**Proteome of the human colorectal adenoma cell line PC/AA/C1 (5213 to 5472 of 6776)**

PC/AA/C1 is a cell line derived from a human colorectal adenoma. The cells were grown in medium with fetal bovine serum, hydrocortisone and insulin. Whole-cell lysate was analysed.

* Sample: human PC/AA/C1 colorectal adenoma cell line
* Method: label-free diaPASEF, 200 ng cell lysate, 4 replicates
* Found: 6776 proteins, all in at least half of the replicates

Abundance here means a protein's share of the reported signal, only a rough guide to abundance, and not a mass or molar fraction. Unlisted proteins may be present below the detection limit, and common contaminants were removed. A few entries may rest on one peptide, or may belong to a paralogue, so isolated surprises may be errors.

* UPRT Uracil phosphoribosyltransferase homolog	8.6 ppm
* RCC1L RCC1-like G exchanging factor-like protein	8.6 ppm
* IPO9 Importin-9	8.6 ppm
* PXDN Peroxidasin homolog	8.6 ppm
* WAPL Wings apart-like protein homolog	8.6 ppm
* UTP15 U3 small nucleolar RNA-associated protein 15 homolog	8.6 ppm
* DNAI1 Dynein axonemal intermediate chain 1	8.6 ppm, seen in 3 of 4
* ACD Adrenocortical dysplasia protein homolog	8.6 ppm
* MEIS2 Homeobox protein Meis2	8.6 ppm
* FARS2 Phenylalanine--tRNA ligase, mitochondrial	8.6 ppm
* NEMF Ribosome quality control complex subunit NEMF	8.5 ppm
* IKZF5 Zinc finger protein Pegasus	8.5 ppm
* COPS7A COP9 signalosome complex subunit 7a	8.5 ppm
* USP15 Ubiquitin carboxyl-terminal hydrolase 15	8.5 ppm
* ARHGEF18 Rho guanine nucleotide exchange factor 18	8.5 ppm
* SBSPON Somatomedin-B and thrombospondin type-1 domain-containing protein	8.5 ppm
* RPL26L1 Ribosomal protein uL24-like	8.5 ppm
* ITCH E3 ubiquitin-protein ligase Itchy homolog	8.5 ppm
* CREM cAMP-responsive element modulator	8.5 ppm
* MINPP1 Multiple inositol polyphosphate phosphatase 1	8.5 ppm
* NEDD4 E3 ubiquitin-protein ligase NEDD4	8.5 ppm
* KCNQ1 Potassium voltage-gated channel subfamily KQT member 1	8.5 ppm
* KANSL2 KAT8 regulatory NSL complex subunit 2	8.5 ppm
* RIN1 Ras and Rab interactor 1	8.5 ppm
* SIT1 Signaling threshold-regulating transmembrane adapter 1	8.5 ppm
* THNSL1 Threonine synthase-like 1	8.5 ppm
* TAOK1 Serine/threonine-protein kinase TAO1	8.5 ppm
* OGT UDP-N-acetylglucosamine--peptide N-acetylglucosaminyltransferase 110 kDa subunit	8.4 ppm
* CLCN3 H(+)/Cl(-) exchange transporter 3	8.4 ppm
* PLEKHO2 Pleckstrin homology domain-containing family O member 2	8.4 ppm
* GALK2 N-acetylgalactosamine kinase	8.4 ppm
* WLS Protein wntless homolog	8.4 ppm
* FAM170A Protein FAM170A	8.4 ppm, seen in 3 of 4
* HSPA14 Heat shock 70 kDa protein 14	8.4 ppm
* NEK7 Serine/threonine-protein kinase Nek7	8.4 ppm
* VGLL3 Transcription cofactor vestigial-like protein 3	8.4 ppm
* EXOC2 Exocyst complex component 2	8.4 ppm
* ABCB7 Iron-sulfur clusters transporter ABCB7, mitochondrial	8.4 ppm
* CHPF Chondroitin sulfate synthase 2	8.4 ppm
* CDC42BPB Serine/threonine-protein kinase MRCK beta	8.4 ppm
* FOXP1 Forkhead box protein P1	8.4 ppm
* MAK16 Protein MAK16 homolog	8.4 ppm
* TRMT6 tRNA (adenine(58)-N(1))-methyltransferase non-catalytic subunit TRM6	8.4 ppm
* ZNF644 Zinc finger protein 644	8.4 ppm
* FAM185A Protein FAM185A	8.4 ppm
* RTL8C Retrotransposon Gag-like protein 8C	8.4 ppm
* FSCN1 Fascin	8.3 ppm
* ATAD2 ATPase family AAA domain-containing protein 2	8.3 ppm
* WNT11 Protein Wnt-11	8.3 ppm
* KIF18A Kinesin-like protein KIF18A	8.3 ppm
* IRF6 Interferon regulatory factor 6	8.3 ppm
* CBARP Voltage-dependent calcium channel beta subunit-associated regulatory protein	8.3 ppm
* DDX18 ATP-dependent RNA helicase DDX18	8.3 ppm
* NF2 Merlin	8.3 ppm
* PPOX Protoporphyrinogen oxidase	8.3 ppm
* GMPPA Mannose-1-phosphate guanylyltransferase regulatory subunit alpha	8.3 ppm
* UBA5 Ubiquitin-like modifier-activating enzyme 5	8.3 ppm
* NBEAL2 Neurobeachin-like protein 2	8.3 ppm
* ANKLE2 Ankyrin repeat and LEM domain-containing protein 2	8.3 ppm
* RFTN1 Raftlin	8.3 ppm
* RPL22L1 Ribosomal protein eL22-like	8.3 ppm
* RIMOC1 RAB7A-interacting MON1-CCZ1 complex subunit 1	8.3 ppm
* HMGA2 High mobility group protein HMGI-C	8.2 ppm
* UNC119 Protein unc-119 homolog A	8.2 ppm
* RAI1 Retinoic acid-induced protein 1	8.2 ppm
* MTCL1 Microtubule cross-linking factor 1	8.2 ppm
* MON2 Protein MON2 homolog	8.2 ppm
* ATP6V1H V-type proton ATPase subunit H	8.2 ppm
* PARP14 Protein mono-ADP-ribosyltransferase PARP14	8.2 ppm
* ELFN2 Protein phosphatase 1 regulatory subunit 29	8.2 ppm
* UBE2O (E3-independent) E2 ubiquitin-conjugating enzyme	8.2 ppm
* POLR2K DNA-directed RNA polymerases I, II, and III subunit RPABC4	8.2 ppm, seen in 3 of 4
* GMEB2 Glucocorticoid modulatory element-binding protein 2	8.2 ppm
* NUP155 Nuclear pore complex protein Nup155	8.2 ppm, seen in 3 of 4
* POGLUT2 Protein O-glucosyltransferase 2	8.2 ppm
* MBLAC1 Metallo-beta-lactamase domain-containing protein 1	8.2 ppm
* IRF1 Interferon regulatory factor 1	8.2 ppm
* PLAA Phospholipase A-2-activating protein	8.2 ppm
* IL20RA Interleukin-20 receptor subunit alpha	8.2 ppm
* RSL24D1 Probable ribosome biogenesis protein RLP24	8.2 ppm
* TMEM87B Transmembrane protein 87B	8.2 ppm
* KMT2D Histone-lysine N-methyltransferase 2D	8.1 ppm
* DIPK2A Divergent protein kinase domain 2A	8.1 ppm
* NRCAM Neuronal cell adhesion molecule	8.1 ppm
* SETD1A Histone-lysine N-methyltransferase SETD1A	8.1 ppm
* LPXN Leupaxin	8.1 ppm
* TMUB2 Transmembrane and ubiquitin-like domain-containing protein 2	8.1 ppm
* D2HGDH D-2-hydroxyglutarate dehydrogenase, mitochondrial	8.1 ppm
* ACTR5 Actin-related protein 5	8.1 ppm
* POP4 Ribonuclease P protein subunit p29	8.1 ppm
* UBE3A Ubiquitin-protein ligase E3A	8.1 ppm
* SPICE1 Spindle and centriole-associated protein 1	8.1 ppm
* LTBP4 Latent-transforming growth factor beta-binding protein 4	8.1 ppm
* VCF1 Protein VCF1	8.1 ppm
* ELP5 Elongator complex protein 5	8.1 ppm
* PRPS2 Ribose-phosphate pyrophosphokinase 2	8.1 ppm
* TMC6 Transmembrane channel-like protein 6	8.1 ppm
* LYPD3 Ly6/PLAUR domain-containing protein 3	8.1 ppm
* STAT6 Signal transducer and activator of transcription 6	8.1 ppm
* DHRS3 Short-chain dehydrogenase/reductase 3	8.1 ppm
* MTARC1 Mitochondrial amidoxime-reducing component 1	8.1 ppm
* DERPC Decreased expression in renal and prostate cancer protein	8.1 ppm, seen in 3 of 4
* HMBOX1 Homeobox-containing protein 1	8.1 ppm
* NRP1 Neuropilin-1	8.1 ppm
* MKRN3 E3 ubiquitin-protein ligase makorin-3	8.1 ppm
* ZSCAN26 Zinc finger and SCAN domain-containing protein 26	8.1 ppm
* KNOP1 Lysine-rich nucleolar protein 1	8 ppm
* CNOT7 CCR4-NOT transcription complex subunit 7	8 ppm
* ELP3 Elongator complex protein 3	8 ppm
* NUSAP1 Nucleolar and spindle-associated protein 1	8 ppm
* PCGF5 Polycomb group RING finger protein 5	8 ppm
* SLU7 Pre-mRNA-splicing factor SLU7	8 ppm
* FBRS Fibrosin	8 ppm
* BCAS4 Breast carcinoma-amplified sequence 4	8 ppm
* LIN54 Protein lin-54 homolog	8 ppm
* MCMBP Mini-chromosome maintenance complex-binding protein	8 ppm
* ARHGEF11 Rho guanine nucleotide exchange factor 11	8 ppm
* PET117 Protein PET117 homolog, mitochondrial	8 ppm
* SLC16A5 Monocarboxylate transporter 6	8 ppm, seen in 3 of 4
* MVB12A Multivesicular body subunit 12A	8 ppm
* LCORL Ligand-dependent nuclear receptor corepressor-like protein	8 ppm
* GSPT2 Eukaryotic peptide chain release factor GTP-binding subunit ERF3B	8 ppm
* SDR16C5 Epidermal retinol dehydrogenase 2	8 ppm
* SH3BP5L SH3 domain-binding protein 5-like	8 ppm
* PTPRU Receptor-type tyrosine-protein phosphatase U	8 ppm
* MAP4K4 Mitogen-activated protein kinase kinase kinase kinase 4	8 ppm
* SKIC2 Superkiller complex protein 2	8 ppm
* MAP1A Microtubule-associated protein 1A	8 ppm
* SMPD1 Sphingomyelin phosphodiesterase	8 ppm
* ABCA2 ATP-binding cassette sub-family A member 2	8 ppm
* NOL6 Nucleolar protein 6	8 ppm
* XPO7 Exportin-7	7.9 ppm
* AP3M1 AP-3 complex subunit mu-1	7.9 ppm
* CDHR3 Cadherin-related family member 3	7.9 ppm
* ARHGDIB Rho GDP-dissociation inhibitor 2	7.9 ppm
* PLEKHG6 Pleckstrin homology domain-containing family G member 6	7.9 ppm
* ZNF410 Zinc finger protein 410	7.9 ppm
* ABCG2 Broad substrate specificity ATP-binding cassette transporter ABCG2	7.9 ppm
* SUPV3L1 ATP-dependent RNA helicase SUPV3L1, mitochondrial	7.9 ppm
* COA1 Cytochrome c oxidase assembly factor 1 homolog	7.9 ppm
* MPLKIP M-phase-specific PLK1-interacting protein	7.9 ppm
* KIF19 Kinesin-like protein KIF19	7.9 ppm, seen in 3 of 4
* ALKBH3 Alpha-ketoglutarate-dependent dioxygenase alkB homolog 3	7.9 ppm, seen in 3 of 4
* LMF2 Lipase maturation factor 2	7.9 ppm
* C1orf174 UPF0688 protein C1orf174	7.9 ppm
* RPAP1 RNA polymerase II-associated protein 1	7.9 ppm
* PROSER2 Proline and serine-rich protein 2	7.9 ppm
* ZMIZ1 Zinc finger MIZ domain-containing protein 1	7.8 ppm
* NCBP3 Nuclear cap-binding protein subunit 3	7.8 ppm
* DCAF1 DDB1- and CUL4-associated factor 1	7.8 ppm
* EVI2B Protein EVI2B	7.8 ppm
* MLLT6 Protein AF-17	7.8 ppm
* SCYL2 SCY1-like protein 2	7.8 ppm
* OSGEP tRNA N6-adenosine threonylcarbamoyltransferase	7.8 ppm
* ZNF691 Zinc finger protein 691	7.8 ppm
* SYT1 Synaptotagmin-1	7.8 ppm
* TMEM139 Transmembrane protein 139	7.8 ppm
* EXOSC10 Exosome complex component 10	7.8 ppm
* CABIN1 Calcineurin-binding protein cabin-1	7.8 ppm
* ARHGEF4 Rho guanine nucleotide exchange factor 4	7.8 ppm, seen in 2 of 4
* VAC14 Protein VAC14 homolog	7.8 ppm
* UTP23 rRNA-processing protein UTP23 homolog	7.8 ppm
* TCF25 Ribosome quality control complex subunit TCF25	7.8 ppm
* SMIM1 Small integral membrane protein 1	7.8 ppm
* LRRC40 Leucine-rich repeat-containing protein 40	7.8 ppm
* ELOF1 Transcription elongation factor 1 homolog	7.8 ppm
* SUPT16H FACT complex subunit SPT16	7.8 ppm
* ARMCX3 Armadillo repeat-containing X-linked protein 3	7.8 ppm
* ZC3H13 Zinc finger CCCH domain-containing protein 13	7.8 ppm, seen in 3 of 4
* RB1 Retinoblastoma-associated protein	7.8 ppm, seen in 3 of 4
* RDH10 Retinol dehydrogenase 10	7.8 ppm
* TRIM16 Tripartite motif-containing protein 16	7.8 ppm
* RGS10 Regulator of G-protein signaling 10	7.7 ppm
* TMEM128 Transmembrane protein 128	7.7 ppm
* TSR1 Pre-rRNA-processing protein TSR1 homolog	7.7 ppm
* TAF13 Transcription initiation factor TFIID subunit 13	7.7 ppm
* LIMS1 LIM and senescent cell antigen-like-containing domain protein 1	7.7 ppm, seen in 3 of 4
* CALM1	7.7 ppm
* WDR11 WD repeat-containing protein 11	7.7 ppm
* MTM1 Myotubularin	7.7 ppm
* PIK3C2B Phosphatidylinositol 4-phosphate 3-kinase C2 domain-containing subunit beta	7.7 ppm
* PRDM2 PR domain zinc finger protein 2	7.7 ppm
* CDK8 Cyclin-dependent kinase 8	7.7 ppm
* LYAR Cell growth-regulating nucleolar protein	7.7 ppm
* KIFBP KIF-binding protein	7.7 ppm, seen in 3 of 4
* CKAP2 Cytoskeleton-associated protein 2	7.7 ppm
* NOL12 Nucleolar protein 12	7.7 ppm
* PDE8A High affinity cAMP-specific and IBMX-insensitive 3',5'-cyclic phosphodiesterase 8A	7.7 ppm
* RNF115 E3 ubiquitin-protein ligase RNF115	7.6 ppm
* EOGT EGF domain-specific O-linked N-acetylglucosamine transferase	7.6 ppm
* SLC25A11 Mitochondrial 2-oxoglutarate/malate carrier protein	7.6 ppm
* SHMT1 Serine hydroxymethyltransferase, cytosolic	7.6 ppm
* PPP2R1B Serine/threonine-protein phosphatase 2A 65 kDa regulatory subunit A beta isoform	7.6 ppm
* MANBAL Protein MANBAL	7.6 ppm
* HGD Homogentisate 1,2-dioxygenase	7.6 ppm
* BRD2 Bromodomain-containing protein 2	7.6 ppm, seen in 2 of 4
* POLD2 DNA polymerase delta subunit 2	7.6 ppm
* SLX9 Ribosome biogenesis protein SLX9 homolog	7.6 ppm
* TMEM177 Transmembrane protein 177	7.6 ppm
* PPFIBP2 Liprin-beta-2	7.6 ppm
* ZNF385A Zinc finger protein 385A	7.6 ppm
* NOC4L Nucleolar complex protein 4 homolog	7.6 ppm
* DOCK2 Dedicator of cytokinesis protein 2	7.6 ppm, seen in 2 of 4
* ZMYM5 Zinc finger MYM-type protein 5	7.6 ppm
* GMPPB Mannose-1-phosphate guanylyltransferase catalytic subunit beta	7.6 ppm
* NUP210 Nuclear pore membrane glycoprotein 210	7.6 ppm
* CNOT6L CCR4-NOT transcription complex subunit 6-like	7.6 ppm
* KCNK6 Potassium channel subfamily K member 6	7.6 ppm
* EGFL7 Epidermal growth factor-like protein 7	7.6 ppm
* NRDC Nardilysin	7.6 ppm
* NIF3L1 NIF3-like protein 1	7.6 ppm
* CRYZL1 Quinone oxidoreductase-like protein 1	7.6 ppm, seen in 3 of 4
* CENPV Centromere protein V	7.6 ppm
* RFX2 Regulatory factor X2	7.6 ppm, seen in 3 of 4
* ID3 DNA-binding protein inhibitor ID-3	7.6 ppm
* SYNE1 Nesprin-1	7.5 ppm, seen in 3 of 4
* PPP1R12B Protein phosphatase 1 regulatory subunit 12B	7.5 ppm
* GON4L GON-4-like protein	7.5 ppm
* SBDS Ribosome maturation protein SBDS	7.5 ppm
* PRKCI Protein kinase C iota type	7.5 ppm
* TSPAN13 Tetraspanin-13	7.5 ppm
* PAK4 Serine/threonine-protein kinase PAK 4	7.5 ppm
* MAP3K11 Mitogen-activated protein kinase kinase kinase 11	7.5 ppm
* PTGR1 Prostaglandin reductase 1	7.5 ppm
* ABR Active breakpoint cluster region-related protein	7.5 ppm
* PRKACB cAMP-dependent protein kinase catalytic subunit beta	7.5 ppm
* AGO2 Protein argonaute-2	7.5 ppm
* LARP7 La-related protein 7	7.5 ppm
* SYNE2 Nesprin-2	7.5 ppm
* IHH Indian hedgehog protein	7.5 ppm
* COG1 Conserved oligomeric Golgi complex subunit 1	7.5 ppm
* SEMA4C Semaphorin-4C	7.5 ppm
* PDCD2 Programmed cell death protein 2	7.5 ppm
* C1orf53 Uncharacterized protein C1orf53	7.5 ppm
* RAD51AP1 RAD51-associated protein 1	7.5 ppm
* UXS1 UDP-glucuronic acid decarboxylase 1	7.4 ppm
* SGCE Epsilon-sarcoglycan	7.4 ppm
* LRSAM1 E3 ubiquitin-protein ligase LRSAM1	7.4 ppm
* ERN2 Serine/threonine-protein kinase/endoribonuclease IRE2	7.4 ppm
* OFD1 Centriole and centriolar satellite protein OFD1	7.4 ppm
* PARP9 Protein mono-ADP-ribosyltransferase PARP9	7.4 ppm
* CCNDBP1 Cyclin-D1-binding protein 1	7.4 ppm
* MARCHF5 E3 ubiquitin-protein ligase MARCHF5	7.4 ppm, seen in 3 of 4
* RPA1 Replication protein A 70 kDa DNA-binding subunit	7.4 ppm
* RHPN2 Rhophilin-2	7.4 ppm
* OSBPL8 Oxysterol-binding protein-related protein 8	7.4 ppm
* KPNA1 Importin subunit alpha-5	7.4 ppm
* SLC31A1 High affinity copper uptake protein 1	7.4 ppm
* PSMG1 Proteasome assembly chaperone 1	7.4 ppm
* GRAMD2B GRAM domain-containing protein 2B	7.4 ppm
* SCRN2 Secernin-2	7.4 ppm
* JMJD1C Probable JmjC domain-containing histone demethylation protein 2C	7.4 ppm
* THBS1 Thrombospondin-1	7.4 ppm
* MAPKAPK3 MAP kinase-activated protein kinase 3	7.4 ppm
* TTC13 Tetratricopeptide repeat protein 13	7.4 ppm
* EVX1 Homeobox even-skipped homolog protein 1	7.4 ppm
* PCID2 PCI domain-containing protein 2	7.4 ppm
* PGM3 Phosphoacetylglucosamine mutase	7.4 ppm
* GTPBP10 GTP-binding protein 10	7.4 ppm
* BMPR1A Bone morphogenetic protein receptor type-1A	7.3 ppm